Title: Drosophila melanogaster Mediator of RNA polymerase II transcription subunit 17 (MED17)

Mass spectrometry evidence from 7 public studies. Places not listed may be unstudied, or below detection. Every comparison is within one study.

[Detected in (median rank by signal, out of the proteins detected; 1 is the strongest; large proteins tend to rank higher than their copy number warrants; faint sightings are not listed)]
• preblastoderm embryo extract | rank 1400 of 2500 (1 study)
• S2R+ cells | rank 1800 of 4200 (1 study)
• prepupa | rank 3800 of 6900 (1 study)

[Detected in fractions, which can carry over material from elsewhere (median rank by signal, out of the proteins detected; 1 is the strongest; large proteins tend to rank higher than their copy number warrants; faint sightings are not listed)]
• embryo, nuclear matrix | rank 210 of 1300 (1 study)
• embryo, nucleus | rank 730 of 3600 (1 study)

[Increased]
• dissected guts of adult female Drosophila melanogaster; P. entomophila infection (16 h) vs uninfected: 1.7-fold (n=5)

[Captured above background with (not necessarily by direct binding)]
• anti-protein A pull-downs from cryo-milled Drosophila melanogaster embryos; NTAP-Ph pull-down vs mock pull-down: 3-fold (n=3)